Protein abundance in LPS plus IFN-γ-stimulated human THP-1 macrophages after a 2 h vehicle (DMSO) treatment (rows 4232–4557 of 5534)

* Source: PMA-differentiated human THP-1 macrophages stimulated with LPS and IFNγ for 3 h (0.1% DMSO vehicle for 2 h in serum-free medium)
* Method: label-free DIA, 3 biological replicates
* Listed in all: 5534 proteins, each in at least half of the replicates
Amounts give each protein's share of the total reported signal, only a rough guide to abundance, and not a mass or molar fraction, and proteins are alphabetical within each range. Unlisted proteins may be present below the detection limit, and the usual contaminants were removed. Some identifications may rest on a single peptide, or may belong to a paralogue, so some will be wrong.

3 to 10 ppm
AAAS [Q9NRG9]; ABHD6 [Q9BV23]; ADGRL3 [Q9HAR2]; AFDN [P55196]; AFG2B [Q9BVQ7]; AGPAT2 [O15120]; ALDH7A1 [P49419]; ANAPC2 [Q9UJX6]; AP4B1 [Q9Y6B7]; AP4S1 [Q9Y587]; APPL2 [Q8NEU8]; ARHGEF11 [O15085]; ARHGEF12 [Q9NZN5]; ARHGEF18 [Q6ZSZ5]; ARID2 [Q68CP9]; ARID4B [Q4LE39]; ARIH2 [O95376]; ARMCX3 [Q9UH62]; ARNT [P27540]; ARRDC1 [Q8N5I2]; ATE1 [O95260]; ATG9A [Q7Z3C6]; ATP8B4 [Q8TF62]; B3GALT6 [Q96L58]; BACH1 [O14867]; BAG4 [O95429]; BAP1 [Q92560]; BCL10 [O95999]; BCL7C [Q8WUZ0]; BCR [P11274].
BLOC1S5 [Q8TDH9]; BLTP3B [A0JNW5]; BORCS5 [Q969J3]; BRAF [P15056]; BRD3 [Q15059]; BSDC1 [Q9NW68]; BTAF1 [O14981]; C17orf75 [Q9HAS0]; C2orf76 [Q3KRA6]; C3orf38 [Q5JPI3]; C6orf89 [Q6UWU4]; CA3 [P07451]; CBX8 [Q9HC52]; CCDC127 [Q96BQ5]; CCDC174 [Q6PII3]; CCDC50 [Q8IVM0]; CD68 [P34810]; CDC42BPB [Q9Y5S2]; CDCA8 [Q53HL2]; CDIPT [O14735]; CDK5RAP2 [Q96SN8]; CDKN1A [P38936]; CENPH [Q9H3R5]; CEP41 [Q9BYV8]; CHAF1A [Q13111]; CHAF1B [Q13112]; CHD1 [O14646]; CHLSN [Q9BRJ6]; CIT [O14578]; CLP1 [Q92989].
CNOT4 [O95628]; COL23A1 [Q86Y22]; COL6A2 [P12110]; CORO2A [Q92828]; CPEB2 [Q7Z5Q1]; CRTC3 [Q6UUV7]; CSF1R [P07333]; CSNK1G1 [Q9HCP0]; CXXC1 [Q9P0U4]; CYB561D2 [O14569]; CYP7B1 [O75881]; DCAF10 [Q5QP82]; DCAKD [Q8WVC6]; DCP2 [Q8IU60]; DDA1 [Q9BW61]; DHPS [P49366]; DHRS3 [O75911]; DLG1 [Q12959]; DOCK4 [Q8N1I0]; DPY19L4 [Q7Z388]; DPYD [Q12882]; DYNLL2 [Q96FJ2]; E2F4 [Q16254]; ECI2 [O75521]; EFR3A [Q14156]; ELL [P55199]; EPDR1 [Q9UM22]; EPS8 [Q12929]; ERCC1 [P07992]; ESCO2 [Q56NI9].
ETNK1 [Q9HBU6]; FAM111A [Q96PZ2]; FAM76B [Q5HYJ3]; FAM83H [Q6ZRV2]; FBXO28 [Q9NVF7]; FBXO30 [Q8TB52]; FBXO38 [Q6PIJ6]; FBXO7 [Q9Y3I1]; FERMT2 [Q96AC1]; FGD4 [Q96M96]; FNBP4 [Q8N3X1]; FOCAD [Q5VW36]; FPGS [Q05932]; GDAP1 [Q8TB36]; GDE1 [Q9NZC3]; GEMIN8 [Q9NWZ8]; GFER [P55789]; GIMAP5 [Q96F15]; GINS2 [Q9Y248]; GNB1L [Q9BYB4]; GOLGA4 [Q13439]; GRK3 [P35626]; GTF2E1 [P29083]; GTF2H2/GTF2H2C [Q13888]; GTSE1 [Q9NYZ3]; GXYLT1 [Q4G148]; HAUS6 [Q7Z4H7]; HECTD4 [Q9Y4D8]; HERPUD1 [Q15011]; HMCES [Q96FZ2].
HSCB [Q8IWL3]; HUS1 [O60921]; HYI [Q5T013]; IDNK [Q5T6J7]; INPP4B [O15327]; INTS6 [Q9UL03]; IRAK2 [O43187]; IRF2BP1 [Q8IU81]; IRF2BPL [Q9H1B7]; IRF9 [Q00978]; IRS2 [Q9Y4H2]; ITPRID2 [P28290]; ITPRIP [Q8IWB1]; ITSN1 [Q15811]; IVNS1ABP [Q9Y6Y0]; KATNA1 [O75449]; KATNB1 [Q9BVA0]; KIF13B [Q9NQT8]; KIF1B [O60333]; KIF23 [Q02241]; KMT2A [Q03164]; KMT2B [Q9UMN6]; KNL1 [Q8NG31]; LDB1 [Q86U70]; LIN7A [O14910]; LRRC8A [Q8IWT6]; MAP3K2 [Q9Y2U5]; MAP3K4 [Q9Y6R4]; MAP4K2 [Q12851]; MBD3 [O95983].
MBD4 [O95243]; MCM3AP [O60318]; MCRIP2 [Q9BUT9]; MED10 [Q9BTT4]; MED12 [Q93074]; MED20 [Q9H944]; MED23 [Q9ULK4]; MED4 [Q9NPJ6]; METTL16 [Q86W50]; MKRN2 [Q9H000]; MLH1 [P40692]; MMAA [Q8IVH4]; MOB2 [Q70IA6]; MPLKIP [Q8TAP9]; MR1 [Q95460]; MRI1 [Q9BV20]; MROH1 [Q8NDA8]; MSRB2 [Q9Y3D2]; N4BP1 [O75113]; NADSYN1 [Q6IA69]; NAF1 [Q96HR8]; NAIP [Q13075]; NCDN [Q9UBB6]; NCOR1 [O75376]; NF1 [P21359]; NFATC2 [Q13469]; NFIC [P08651]; NKIRAS2 [Q9NYR9]; NLRC4 [Q9NPP4]; NME7 [Q9Y5B8].
NOL8 [Q76FK4]; NSMCE1 [Q8WV22]; OARD1 [Q9Y530]; ORC4 [O43929]; PACS1 [Q6VY07]; PAXBP1 [Q9Y5B6]; PCID2 [Q5JVF3]; PDK3 [Q15120]; PHACTR2 [O75167]; PHF14 [O94880]; PHLDB1 [Q86UU1]; PI4K2B [Q8TCG2]; PIK3CB [P42338]; PLEKHO1 [Q53GL0]; POLA1 [P09884]; POLR1D [P0DPB6]; POLR3A [O14802]; POLR3E [Q9NVU0]; PPHLN1 [Q8NEY8]; PREPL [Q4J6C6]; PRKD2 [Q9BZL6]; PRRC2B [Q5JSZ5]; PRUNE1 [Q86TP1]; PTPN9 [P43378]; PWWP2A [Q96N64]; RAB20 [Q9NX57]; RAB23 [Q9ULC3]; RAB2B [Q8WUD1]; RAB39A [Q14964]; RABEP2 [Q9H5N1].
RABL2A/RABL2B [Q9UBK7]; RALGAPB [Q86X10]; RANBP6 [O60518]; RAP1GAP2 [Q684P5]; RASA3 [Q14644]; RASA4 [O43374]; RASGRP2 [Q7LDG7]; RDH13 [Q8NBN7]; RECQL4 [O94761]; RFX1 [P22670]; RIPK3 [Q9Y572]; RMND5A [Q9H871]; RNF13 [O43567]; RNF170 [Q96K19]; RPS6KB2 [Q9UBS0]; RSBN1 [Q5VWQ0]; RTN1 [Q16799]; SBNO1 [A3KN83]; SCIN [Q9Y6U3]; SELENON [Q9NZV5]; SENP3 [Q9H4L4]; SEPTIN10 [Q9P0V9]; SERPINB9 [P50453]; SERPINE2 [P07093]; SESN1 [Q9Y6P5]; SH2B2 [O14492]; SH3TC1 [Q8TE82]; SIK3 [Q9Y2K2]; SIKE1 [Q9BRV8]; SIPA1L1 [O43166].
SLC12A6 [Q9UHW9]; SLC15A4 [Q8N697]; SLC27A2 [O14975]; SLC2A6 [Q9UGQ3]; SLC30A6 [Q6NXT4]; SMAD3 [P84022]; SMARCAL1 [Q9NZC9]; SMC5 [Q8IY18]; SMG5 [Q9UPR3]; SMPD2 [O60906]; SNX11 [Q9Y5W9]; SNX13 [Q9Y5W8]; SORL1 [Q92673]; SPTY2D1 [Q68D10]; SRCAP [Q6ZRS2]; SSBP3 [Q9BWW4]; STAG1 [Q8WVM7]; SUDS3 [Q9H7L9]; SYNJ1 [O43426]; SZT2 [Q5T011]; TAF5 [Q15542]; TAF6 [P49848]; TAGLN3 [Q9UI15]; TAOK1 [Q7L7X3]; TBC1D17 [Q9HA65]; TBC1D2B [Q9UPU7]; TBCC [Q15814]; TCF12 [Q99081]; TDRD3 [Q9H7E2]; TENT4B [Q8NDF8].
TENT5A [Q96IP4]; TGS1 [Q96RS0]; THEM6 [Q8WUY1]; TLR8 [Q9NR97]; TMEM131 [Q92545]; TMEM201 [Q5SNT2]; TMEM41A [Q96HV5]; TMLHE [Q9NVH6]; TNFSF10 [P50591]; TNIP1 [Q15025]; TRAF2 [Q12933]; TRAPPC10 [P48553]; TRIM36 [Q9NQ86]; TRIM65 [Q6PJ69]; TRMT10A [Q8TBZ6]; TRMT11 [Q7Z4G4]; TRMT13 [Q9NUP7]; TRMT6 [Q9UJA5]; TRPM2 [O94759]; TRPV2 [Q9Y5S1]; TTC38 [Q5R3I4]; TTC39C [Q8N584]; TTYH3 [Q9C0H2]; TUBGCP4 [Q9UGJ1]; TXLNG [Q9NUQ3]; TXNDC11 [Q6PKC3]; UBASH3A [P57075]; UBE2B [P63146]; UBE2J2 [Q8N2K1]; USP11 [P51784].
USP13 [Q92995]; USP3 [Q9Y6I4]; VPS50 [Q96JG6]; VPS51 [Q9UID3]; WAC [Q9BTA9]; WASHC2A [Q641Q2]; WDR37 [Q9Y2I8]; WDR47 [O94967]; WDR7 [Q9Y4E6]; WDR76 [Q9H967]; WRNIP1 [Q96S55]; XIAP [P98170]; XPR1 [Q9UBH6]; YEATS4 [O95619]; YJU2 [Q9BW85]; ZBTB21 [Q9ULJ3]; ZBTB7A [O95365]; ZC3HAV1L [Q96H79]; ZFAND1 [Q8TCF1]; ZFAND6 [Q6FIF0]; ZFYVE1 [Q9HBF4]; ZFYVE19 [Q96K21]; ZNF217 [O75362]; ZNF24 [P17028]; ZNF318 [Q5VUA4]; ZNF516 [Q92618].